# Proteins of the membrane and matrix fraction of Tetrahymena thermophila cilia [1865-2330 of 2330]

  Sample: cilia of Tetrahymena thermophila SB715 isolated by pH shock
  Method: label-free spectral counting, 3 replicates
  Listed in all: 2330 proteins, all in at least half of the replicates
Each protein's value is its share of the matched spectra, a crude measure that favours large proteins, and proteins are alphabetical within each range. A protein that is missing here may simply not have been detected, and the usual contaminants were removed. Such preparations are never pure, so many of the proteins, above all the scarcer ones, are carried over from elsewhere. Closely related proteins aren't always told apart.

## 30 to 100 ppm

| gene or accession | protein name |
| --- | --- |
| ANO8 |  |
| AP1S1/2/3-2 |  |
| APM1 |  |
| ARP2 |  |
| BBC82 |  |
| CAGE3 |  |
| CAPN-3 |  |
| CCF12 |  |
| CCF3 |  |
| CCF9 |  |
| CEN3 |  |
| CMB1 |  |
| COPE |  |
| CTH34 |  |
| CYT1 |  |
| DDI1 |  |
| DMT1 |  |
| DRP2 |  |
| DYH13 |  |
| DYH8 |  |
| DYH9 |  |
| DYNLT1/3-1 |  |
| ERF1 |  |
| FOP1 |  |
| GPM1 |  |
| GST43 |  |
| GST46 |  |
| H2B1 |  |
| HMB2 |  |
| jacalin-8 |  |
| KIN5 |  |
| LC8E |  |
| LRCC-2 |  |
| MCF11 |  |
| MKS1 |  |
| MRNC02 |  |
| MRNO33 |  |
| MXR2 |  |
| NAT1 |  |
| NPA3� |  |
| NRK22 |  |
| NRK32 |  |
| NRK33 |  |
| NRK39 |  |
| ODF3L-1 |  |
| Phosducin |  |
| PLA1 |  |
| PPI19 |  |
| PPI21 |  |
| PSMB1 |  |
| PSMB7 |  |
| PSMC6 |  |
| PSMD11 |  |
| PSMD13 |  |
| PSMD3 |  |
| PSMD8 |  |
| PTK1 |  |
| RAB4B |  |
| RAB69 |  |
| RAB8B |  |
| RPL37 |  |
| RPL38 |  |
| RPL39 |  |
| RPN15 |  |
| RPS31 |  |
| RPT3 |  |
| RPT5 |  |
| SMT3 |  |
| SOR2 |  |
| SSA4 |  |
| THD16 |  |
| TSG1 |  |
| TTHERM_000047248 | Ubiquitin-like domain-containing protein |
| TTHERM_00006350 | Uncharacterized protein |
| TTHERM_00006440 | Uncharacterized protein |
| TTHERM_00011780 | WD domain, G-beta repeat protein |
| TTHERM_000152219 | Uncharacterized protein |
| TTHERM_000160869 | Inhibitor of apoptosis-promoting Bax1 protein |
| TTHERM_000294829 | Transmembrane protein, putative |
| TTHERM_000312878 | Leucine carboxyl methyltransferase 1 (EC 2.1.1.233) methylation |
| TTHERM_000318619 | Inositol monophosphatase family protein inositol phosphate dephosphorylation |
| TTHERM_000323029 | Cell surface immobilization antigen |
| TTHERM_00035360 | ABC-2 family transporter protein |
| TTHERM_00035580 | Protein transporter Sec61 alpha subunit protein transport |
| TTHERM_00041580 | Uncharacterized protein |
| TTHERM_000420396 | Cation channel family protein |
| TTHERM_000442919 | Serine/Threonine kinase domain protein |
| TTHERM_000470561 | Uncharacterized protein |
| TTHERM_00047230 | Transmembrane protein, putative |
| TTHERM_000486239 | ARF GTPase activator positive regulation of GTPase activity |
| TTHERM_00048950 | Uncharacterized protein |
| TTHERM_00052140 | Importin-beta amine-terminal domain protein |
| TTHERM_00052400 | Cystathionine beta-lyase/cystathionine gamma-synthase transsulfuration |
| TTHERM_00052450 | KATNIP domain-containing protein |
| TTHERM_000535709 | Calcium-transporting ATPase (EC 7.2.2.10) |
| TTHERM_000621609 | Histone deacetylase family protein inositol phosphate biosynthetic process |
| TTHERM_000661568 | Glutathione S-transferase, amine-terminal domain protein" glutathione metabolic process |
| TTHERM_00071090 | Kinesin motor catalytic domain protein microtubule-based movement |
| TTHERM_000723218 | Transmembrane protein, putative |
| TTHERM_00075630 | Nicotinamide-nucleotide adenylyltransferase (EC 2.7.7.1) NAD biosynthetic process |
| TTHERM_000773789 | EF-hand domain-containing protein |
| TTHERM_00077450 | Glycoprotein |
| TTHERM_00078920 | Sodium hydrogen exchanger family protein, putative" sodium ion transport |
| TTHERM_00079270 | Electron transfer flavoprotein subunit alpha (Alpha-ETF) |
| TTHERM_000823849 | CRAL/TRIO domain protein |
| TTHERM_00094240 | Short-chain dehydrogenase/reductase SDR |
| TTHERM_001005019 | Cyclic nucleotide-binding domain protein |
| TTHERM_00101190 | Uncharacterized protein |
| TTHERM_00105450 | Dihydrolipoyllysine-residue succinyltransferase (EC 2.3.1.61) L-lysine catabolic process to acetyl-CoA via saccharopine |
| TTHERM_00105640 | Ser thr protein phosphatase family protein, putative" nucleotide catabolic process |
| TTHERM_001106189 | Uncharacterized protein |
| TTHERM_00112310 | Cell surface immobilization antigen |
| TTHERM_00112730 | Scp-like extracellular protein, putative |
| TTHERM_001164179 | Uncharacterized protein |
| TTHERM_00118740 | Uncharacterized protein |
| TTHERM_00122160 | Beta-tubulin folding cofactor D positive regulation of GTPase activity |
| TTHERM_00125700 | Transmembrane protein, putative |
| TTHERM_00129330 | Ser/thr phosphatase family protein |
| TTHERM_00130000 | Transmembrane protein, putative |
| TTHERM_00133700 | Calponin-like domain protein |
| TTHERM_00140860 | Tetratricopeptide repeat protein |
| TTHERM_00140890 | Patatin family phospholipase lipid metabolic process |
| TTHERM_00144900 | Transmembrane protein, putative |
| TTHERM_00147510 | 3-oxoacid CoA-transferase (EC 2.8.3.5) |
| TTHERM_00147630 | WD domain, G-beta repeat protein |
| TTHERM_00149560 | Uncharacterized protein |
| TTHERM_00151360 | TLD protein |
| TTHERM_00151580 | Uncharacterized protein |
| TTHERM_00155370 | Leishmanolysin peptidase |
| TTHERM_00157850 | Rab-GTPase-TBC domain protein |
| TTHERM_00158240 | Uncharacterized protein |
| TTHERM_00180960 | Transmembrane protein, putative |
| TTHERM_00185570 | Transmembrane protein, putative |
| TTHERM_00188400 | LRR and guanylate kinase domain protein |
| TTHERM_00190740 | Transmembrane protein, putative |
| TTHERM_00191560 | Uncharacterized protein |
| TTHERM_00193700 | cGMP-dependent protein kinase (EC 2.7.11.12) |
| TTHERM_00193750 | Uncharacterized protein |
| TTHERM_00193910 | NADH dehydrogenase [ubiquinone] flavoprotein 1, mitochondrial (EC 7.1.1.2) |
| TTHERM_00193950 | Uncharacterized protein |
| TTHERM_00194260 | NADH-ubiquinone oxidoreductase 75 kDa subunit ATP synthesis coupled electron transport |
| TTHERM_00194270 | Eukaryotic translation initiation factor 3 subunit I (eIF3i) formation of cytoplasmic translation initiation complex |
| TTHERM_00196450 | Uncharacterized protein |
| TTHERM_00197740 | Uncharacterized protein |
| TTHERM_00218570 | Uncharacterized protein |
| TTHERM_00218940 | Kinesin motor catalytic domain protein microtubule-based movement |
| TTHERM_00227880 | Patatin family phospholipase lipid metabolic process |
| TTHERM_00237320 | Transmembrane protein, putative |
| TTHERM_00239150 | Carbon-nitrogen family hydrolase nitrogen compound metabolic process |
| TTHERM_00241780 | Tetratricopeptide repeat protein |
| TTHERM_00241790 | Calcium-transporting ATPase (EC 7.2.2.10) |
| TTHERM_00242510 | ODAD1 central coiled coil region domain-containing protein |
| TTHERM_00243720 | Histidine phosphatase family (Branch protein 1) |
| TTHERM_00245470 | Uncharacterized protein |
| TTHERM_00250870 | Dual specificity phosphatase domain protein |
| TTHERM_00260760 | Transmembrane protein, putative |
| TTHERM_00263010 | Serine/Threonine kinase domain protein |
| TTHERM_00268030 | Polyprenyl synthetase protein isoprenoid biosynthetic process |
| TTHERM_00270360 | Uncharacterized protein |
| TTHERM_00283300 | F-box protein |
| TTHERM_00294670 | Uncharacterized protein |
| TTHERM_00299570 | Pyridine nucleotide-disulfide oxidoreductase |
| TTHERM_00316290 | Uncharacterized protein |
| TTHERM_00316330 | Protein phosphatase 2C containing protein |
| TTHERM_00317230 | Uncharacterized protein |
| TTHERM_00318570 | Citrate synthase |
| TTHERM_00322830 | Uncharacterized protein |
| TTHERM_00326680 | Tetratricopeptide repeat protein |
| TTHERM_00326820 | Alpha/beta hydrolase family protein |
| TTHERM_00326830 | Alpha/beta fold hydrolase |
| TTHERM_00328610 | Uncharacterized protein |
| TTHERM_00329720 | Clusterin protein |
| TTHERM_00332140 | Cyclic nucleotide-binding domain protein |
| TTHERM_00334380 | Uncharacterized protein |
| TTHERM_00339690 | Sperm-tail PG-rich repeat protein |
| TTHERM_00339770 | Transmembrane protein, putative |
| TTHERM_00340040 | M20/M25/M40 family peptidase |
| TTHERM_00343440 | YTH domain-containing protein |
| TTHERM_00343470 | Uncharacterized protein |
| TTHERM_00347960 | Ubiquitin-conjugating enzyme |
| TTHERM_00348760 | Uncharacterized protein |
| TTHERM_00355330 | Oxysterol-binding protein |
| TTHERM_00371260 | Uncharacterized protein |
| TTHERM_00374880 | Carbonic anhydrase (EC 4.2.1.1) (Carbonate dehydratase) carbon utilization |
| TTHERM_00374900 | Long-chain-fatty-acid-CoA ligase family protein |
| TTHERM_00378570 | HCaRG protein |
| TTHERM_00384950 | C2H2 type zinc-finger protein |
| TTHERM_00392650 | Uncharacterized protein |
| TTHERM_00393070 | Uncharacterized protein |
| TTHERM_00394420 | EF-hand domain-containing protein |
| TTHERM_00399260 | Phospholipid scramblase |
| TTHERM_00410270 | MaoC-like domain protein |
| TTHERM_00411710 | Dual specificity protein phosphatase, putative |
| TTHERM_00418110 | p28 protein |
| TTHERM_00420070 | Casein kinase I (EC 2.7.11.1) |
| TTHERM_00433490 | Tim10/DDP family zinc finger protein |
| TTHERM_00433840 | EF-hand protein |
| TTHERM_00437620 | XPG I-region family protein |
| TTHERM_00438870 | Serine/Threonine kinase domain protein |
| TTHERM_00442180 | Succinyl-CoA:3-ketoacid-coenzyme A transferase (EC 2.8.3.5) ketone body catabolic process |
| TTHERM_00442240 | Translation initiation factor SUI1 |
| TTHERM_00444800 | Uncharacterized protein |
| TTHERM_00446300 | Casein kinase |
| TTHERM_00448710 | Uncharacterized protein |
| TTHERM_00449180 | Transmembrane protein, putative |
| TTHERM_00455480 | Phage head-tail family protein, putative |
| TTHERM_00455660 | Uncharacterized protein |
| TTHERM_00456930 | Uncharacterized protein |
| TTHERM_00460540 | Regulator of Vps4 activity in the MVB pathway protein |
| TTHERM_00463000 | UPF0678 fatty acid-binding protein-like protein, putative |
| TTHERM_00464930 | Uncharacterized protein |
| TTHERM_00464950 | Glycoside hydrolase family 31 protein carbohydrate metabolic process |
| TTHERM_00467320 | Uncharacterized protein |
| TTHERM_00470710 | Acyl carrier protein |
| TTHERM_00471370 | Uncharacterized protein |
| TTHERM_00471630 | C2 domain protein |
| TTHERM_00474550 | Serine/Threonine kinase domain protein |
| TTHERM_00475310 | Transmembrane protein, putative |
| TTHERM_00486060 | Kinesin motor catalytic domain protein microtubule-based movement |
| TTHERM_00488400 | Cell surface immobilization antigen |
| TTHERM_00494180 | Sec23/Sec24 trunk domain protein endoplasmic reticulum to Golgi vesicle-mediated transport |
| TTHERM_00494260 | Ras family protein |
| TTHERM_00494870 | Beta-hexosaminidase (EC 3.2.1.52) carbohydrate metabolic process |
| TTHERM_00497440 | Protein kinase |
| TTHERM_00497890 | Uncharacterized protein |
| TTHERM_00498150 | AAA domain protein |
| TTHERM_00499520 | ADP-ribosylation factor(Arf)/Arf-like (ARL) small GTPase family protein protein transport |
| TTHERM_00502200 | Uncharacterized protein |
| TTHERM_00502240 | Methylcrotonoyl-CoA carboxylase subunit alpha |
| TTHERM_00502480 | EF hand protein |
| TTHERM_00522440 | ABC transporter family protein |
| TTHERM_00522970 | MSP (Major sperm protein) domain protein |
| TTHERM_00526760 | Serine/Threonine kinase domain protein |
| TTHERM_00527447 | Transmembrane protein, putative |
| TTHERM_00529570 | Nucleotide-sensitive chloride conductance regulator |
| TTHERM_00529970 | Serine carboxypeptidase S28 family protein |
| TTHERM_00529990 | Protein phosphatase 1 regulatory subunit 7 |
| TTHERM_00532710 | A C2HC-type zinc-finger protein |
| TTHERM_00537300 | Ribose-phosphate pyrophosphokinase nucleoside metabolic process |
| TTHERM_00537340 | IBR domain protein |
| TTHERM_00537370 | RIIa domain protein |
| TTHERM_00538870 | MIR domain protein |
| TTHERM_00561170 | Acyl-CoA synthetase family (AMP-forming)/AMP-acid ligase family protein |
| TTHERM_00566660 | Aldose 1-epimerase (EC 5.1.3.3) hexose metabolic process |
| TTHERM_00569430 | Uncharacterized protein |
| TTHERM_00571740 | Uncharacterized protein |
| TTHERM_00575580 | Uncharacterized protein |
| TTHERM_00578830 | Tryparedoxin protein, putative |
| TTHERM_00582310 | Uncharacterized protein |
| TTHERM_00585430 | EF-hand domain-containing protein |
| TTHERM_00590060 | Uncharacterized protein |
| TTHERM_00590270 | Sucrose-6F-phosphate phosphohydrolase |
| TTHERM_00590280 | Uncharacterized protein |
| TTHERM_00590480 | Phospholipase/carboxylesterase family protein |
| TTHERM_00599770 | Transmembrane protein, putative |
| TTHERM_00599820 | Kinase domain protein |
| TTHERM_00616280 | Transmembrane protein, putative |
| TTHERM_00616310 | Poly(ADP-ribose) glycohydrolase (EC 3.2.1.143) carbohydrate metabolic process |
| TTHERM_00616320 | Uncharacterized protein |
| TTHERM_00616580 | Uncharacterized protein |
| TTHERM_00621160 | Uncharacterized protein |
| TTHERM_00622990 | Calmodulin-domain kinase |
| TTHERM_00624120 | Kinase domain protein |
| TTHERM_00628709 | Ribonucloprotein ribosome biogenesis |
| TTHERM_00630480 | Uncharacterized protein |
| TTHERM_00632990 | Uncharacterized protein |
| TTHERM_00637510 | Chymotrypsin S1 family protein pathogenesis |
| TTHERM_00637670 | Transmembrane protein, putative |
| TTHERM_00641110 | Serine/Threonine kinase domain protein |
| TTHERM_00644710 | Uncharacterized protein |
| TTHERM_00649310 | Uncharacterized protein |
| TTHERM_00653790 | von willebrand factor type A domain protein |
| TTHERM_00657510 | Phage head-tail family protein, putative |
| TTHERM_00657540 | Universal stress family protein |
| TTHERM_00658950 | Diphthamide synthesis protein |
| TTHERM_00661740 | Uncharacterized protein |
| TTHERM_00664000 | Transmembrane protein, putative |
| TTHERM_00666370 | Transmembrane protein, putative |
| TTHERM_00668030 | Calcium-dependent kinase |
| TTHERM_00675670 | Uncharacterized protein |
| TTHERM_00682930 | Uncharacterized protein |
| TTHERM_00684790 | ATP synthase F1, delta subunit |
| TTHERM_00686110 | Serine/threonine-protein phosphatase (EC 3.1.3.16) |
| TTHERM_00691610 | Tubulin folding cofactor B |
| TTHERM_00694470 | FAD/FMN-binding family oxidoreductase |
| TTHERM_00701130 | Uncharacterized protein |
| TTHERM_00703420 | Tetratricopeptide repeat protein |
| TTHERM_00703440 | Metallopeptidase family M24 containing protein |
| TTHERM_00705150 | EF hand protein |
| TTHERM_00711810 | Transmembrane protein, putative |
| TTHERM_00713130 | Uncharacterized protein |
| TTHERM_00721420 | Uncharacterized protein |
| TTHERM_00721530 | Antioxidant, AhpC/TSA family protein |
| TTHERM_00723620 | Tetratricopeptide repeat protein |
| TTHERM_00727830 | Adenosine/AMP deaminase |
| TTHERM_00756430 | Transmembrane protein, putative |
| TTHERM_00760310 | Papain family cysteine protease |
| TTHERM_00760830 | Phospholipid scramblase |
| TTHERM_00763030 | RING zinc finger protein, putative |
| TTHERM_00770700 | CS domain protein |
| TTHERM_00771980 | Tetratricopeptide repeat protein |
| TTHERM_00772060 | Eukaryotic translation initiation factor 5B (Translation initiation factor IF-2) |
| TTHERM_00780630 | Uncharacterized protein |
| TTHERM_00782140 | Transmembrane protein |
| TTHERM_00784370 | 3'-5' exonuclease family protein |
| TTHERM_00787070 | eIF-2B GDP-GTP exchange factor subunit alpha |
| TTHERM_00790740 | Leucine rich repeat protein |
| TTHERM_00794470 | Transmembrane protein, putative |
| TTHERM_00820680 | Uncharacterized protein |
| TTHERM_00822060 | Protozoan/cyanobacterial globin family protein |
| TTHERM_00822210 | Uncharacterized protein |
| TTHERM_00823690 | EF hand protein |
| TTHERM_00826940 | Melanocyte proliferating protein, putative |
| TTHERM_00833850 | Diphthine methyl ester synthase (EC 2.1.1.314) methylation |
| TTHERM_00836630 | RBR-type E3 ubiquitin transferase (EC 2.3.2.31) |
| TTHERM_00837880 | Tyrosine phosphatase |
| TTHERM_00840180 | Uncharacterized protein |
| TTHERM_00849230 | Poly(ADP-ribose) glycohydrolase (EC 3.2.1.143) carbohydrate metabolic process |
| TTHERM_00852900 | Uncharacterized protein |
| TTHERM_00856680 | Senescence-associated protein |
| TTHERM_00865100 | von willebrand factor type A domain protein |
| TTHERM_00892350 | Immobilization antigen |
| TTHERM_00898240 | M20/M25/M40 family peptidase |
| TTHERM_00899480 | Serine/Threonine kinase domain protein |
| TTHERM_00938750 | DnaJ domain protein |
| TTHERM_00938940 | Transmembrane protein, putative |
| TTHERM_00939050 | START domain protein |
| TTHERM_00951910 | Chitinase-like protein cluster protein carbohydrate metabolic process |
| TTHERM_00974160 | Thioredoxin-like protein |
| TTHERM_00994060 | AMP-dependent synthetase/ligase |
| TTHERM_00997650 | FBA domain-containing protein |
| TTHERM_01000180 | Casein kinase II alpha subunit |
| TTHERM_01001470 | Tyrosine phosphatase |
| TTHERM_01005010 | Gamma-carbonic anhydrase |
| TTHERM_01020680 | Beta-centractin-like protein |
| TTHERM_01020820 | cAMP-dependent kinase catalytic subunit |
| TTHERM_01027520 | Ubiquitin-conjugating enzyme |
| TTHERM_01031120 | HVA22/TB2/DP1 family protein |
| TTHERM_01035720 | Transmembrane protein, putative |
| TTHERM_01049240 | Palmitoyltransferase (EC 2.3.1.225) |
| TTHERM_01055410 | Serine/Threonine kinase domain protein |
| TTHERM_01055560 | Uncharacterized protein |
| TTHERM_01055570 | Serine/threonine-protein phosphatase (EC 3.1.3.16) calcineurin-mediated signaling |
| TTHERM_01070340 | Serine/Threonine kinase domain protein |
| TTHERM_01079270 | Kinase domain protein, putative |
| TTHERM_01084130 | 66 kDa stress protein |
| TTHERM_01092440 | Uncharacterized protein |
| TTHERM_01119520 | Tetratricopeptide repeat protein |
| TTHERM_01143890 | RRM domain-containing protein |
| TTHERM_01156780 | Probable UDP-N-acetylglucosamine--peptide N-acetylglucosaminyltransferase SPINDLY gibberellic acid mediated signaling pathway |
| TTHERM_01161000 | ETC complex I subunit motif protein respiratory electron transport chain |
| TTHERM_01179840 | Ankyrin repeat protein |
| TTHERM_01308050 | Fumarate hydratase (EC 4.2.1.2) fumarate metabolic process |
| TTHERM_01435690 | Trafficking protein particle complex subunit Golgi vesicle transport |
| UBP12� |  |
| UFD1 |  |
| URM1 |  |
| USPfamily-26 |  |

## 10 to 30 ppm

| id | description |
| --- | --- |
| ARCN1 |  |
| BBC31 |  |
| C8orf37 |  |
| CFAP57A | Cilia- and flagella-associated protein 57 A |
| COPG |  |
| CTH31 |  |
| DRH12 |  |
| DRH44 |  |
| DYH31 |  |
| HSP10 |  |
| MPK10 |  |
| ODF3L-3 |  |
| PSMD14-1 |  |
| PSMD5 |  |
| RFA2 |  |
| THD14 |  |
| TMEM67-2 |  |
| TNT1 |  |
| TRM9 |  |
| TTHERM_00010960 | Uncharacterized protein |
| TTHERM_00016370 | WD domain, G-beta repeat protein |
| TTHERM_000189309 | Uncharacterized protein |
| TTHERM_00023940 | Leucine rich repeat protein |
| TTHERM_00030260 | Divergent AAA domain protein |
| TTHERM_00041480 | Small-conductance calcium-activated potassium channel protein |
| TTHERM_000421119 | NUDIX hydrolase |
| TTHERM_00049040 | Transmembrane protein, putative |
| TTHERM_00059260 | STOP protein |
| TTHERM_000732489 | Signal recognition particle 9 kDa protein SRP-dependent cotranslational protein targeting to membrane |
| TTHERM_00075550 | Serine/Threonine kinase domain protein |
| TTHERM_00091490 | Tetratricopeptide repeat protein |
| TTHERM_00120880 | Protozoan/cyanobacterial globin family protein oxygen transport |
| TTHERM_00128900 | Kinase domain protein |
| TTHERM_00128950 | EF-hand domain-containing protein |
| TTHERM_00136060 | Protein phosphatase 4 regulatory subunit 1, putative |
| TTHERM_00136389 | Ankyrin domain protein |
| TTHERM_00145040 | Zinc-binding dehydrogenase family oxidoreductase |
| TTHERM_00145750 | WD domain, G-beta repeat protein |
| TTHERM_00149130 | Uncharacterized protein |
| TTHERM_00151250 | Transmembrane protein, putative |
| TTHERM_00151810 | Elongation factor Tu |
| TTHERM_00151890 | Pyridoxal phosphate homeostasis protein (PLP homeostasis protein) |
| TTHERM_00155350 | Vacuolar protein-sorting-associated protein 36 |
| TTHERM_00170330 | Cell surface immobilization antigen |
| TTHERM_00170520 | Uncharacterized protein |
| TTHERM_00194499 | NADH dehydrogenase [ubiquinone] 1 alpha subcomplex subunit 12 mitochondrial respiratory chain complex I assembly |
| TTHERM_00196200 | Isocitrate dehydrogenase |
| TTHERM_00214710 | WD domain, G-beta repeat protein |
| TTHERM_00218840 | Uncharacterized protein |
| TTHERM_00218899 | Cytidine and deoxycytidylate deaminase zinc-binding region protein |
| TTHERM_00283870 | Transmembrane protein, putative |
| TTHERM_00284030 | Eukaryotic translation initiation factor 3, putative |
| TTHERM_00289080 | Pyridoxal-dependent decarboxylase domain protein carboxylic acid metabolic process |
| TTHERM_00289380 | Uncharacterized protein |
| TTHERM_00316540 | Uncharacterized protein |
| TTHERM_00370910 | ADP-ribosylation factor-like protein 2-binding protein |
| TTHERM_00384770 | Uncharacterized protein |
| TTHERM_00418350 | N-acetyltransferase B complex (NatB) non catalytic subunit poly(A)+ mRNA export from nucleus |
| TTHERM_00420130 | Uncharacterized protein |
| TTHERM_00421210 | EF hand protein |
| TTHERM_00456720 | Uncharacterized protein |
| TTHERM_00469400 | Skp1 family, dimerization domain protein" ubiquitin-dependent protein catabolic process |
| TTHERM_00471220 | ELMO/CED-12 family protein positive regulation of GTPase activity |
| TTHERM_00473080 | Uncharacterized protein |
| TTHERM_00474930 | Myosin-like coiled-coil protein |
| TTHERM_00476410 | Ribosomal protein S6 modification protein RimK, putative |
| TTHERM_00481320 | Transmembrane protein, putative |
| TTHERM_00530710 | HAD-family sub IIA hydrolase, TIGR01456, CECR5 containing protein |
| TTHERM_00535670 | Uncharacterized protein |
| TTHERM_00541460 | Gamma-carbonic anhydrase |
| TTHERM_00548300 | Uncharacterized protein |
| TTHERM_00558030 | Uncharacterized protein |
| TTHERM_00559750 | CAP-gly domain protein |
| TTHERM_00561590 | ABC transporter C family protein |
| TTHERM_00561730 | DUF4200 domain-containing protein |
| TTHERM_00624570 | GAF domain protein |
| TTHERM_00630460 | Geranylgeranyl transferase type-2 subunit beta (EC 2.5.1.60) protein geranylgeranylation |
| TTHERM_00637680 | Mevalonate kinase (MK) (EC 2.7.1.36) "isopentenyl diphosphate biosynthetic process, mevalonate pathway |
| TTHERM_00648540 | Kinesin-like protein microtubule-based movement |
| TTHERM_00648930 | Translation initiation factor, putative |
| TTHERM_00653670 | Uncharacterized protein |
| TTHERM_00658850 | ENTH domain protein |
| TTHERM_00659030 | Uncharacterized protein |
| TTHERM_00659080 | Ubiquitin-conjugating enzyme |
| TTHERM_00661600 | WD domain, G-beta repeat protein |
| TTHERM_00682990 | STOP protein |
| TTHERM_00703580 | R3H domain-containing protein |
| TTHERM_00713100 | Kinase domain protein |
| TTHERM_00716040 | Transmembrane protein, putative |
| TTHERM_00729120 | EF-hand protein |
| TTHERM_00732720 | UbiE/COQ5 family methyltransferase methylation |
| TTHERM_00773450 | PAS domain S-box protein |
| TTHERM_00794080 | Uncharacterized protein |
| TTHERM_00809300 | Type A von willebrand factor domain protein |
| TTHERM_00837840 | C2 domain protein |
| TTHERM_00840140 | Kelch repeat protein |
| TTHERM_00858120 | IQ calmodulin-binding motif protein |
| TTHERM_00865280 | Serine/Threonine kinase domain protein |
| TTHERM_00985010 | Uncharacterized protein |
| TTHERM_01001430 | Serine/Threonine kinase domain protein |
| TTHERM_01006540 | WD domain, G-beta repeat protein |
| TTHERM_01031040 | Importin-beta amine-terminal domain protein intracellular protein transport |
| TTHERM_01035500 | Uncharacterized protein |
| TTHERM_01076920 | ADP-ribosylglycohydrolase |
| TTHERM_01194640 | IQ calmodulin-binding motif protein |
| TTHERM_01197030 | F-box associated region protein |
| TTHERM_01217200 | Poly(A)+ RNA export protein mRNA export from nucleus |
| TTHERM_01358390 | Tetratricopeptide repeat protein |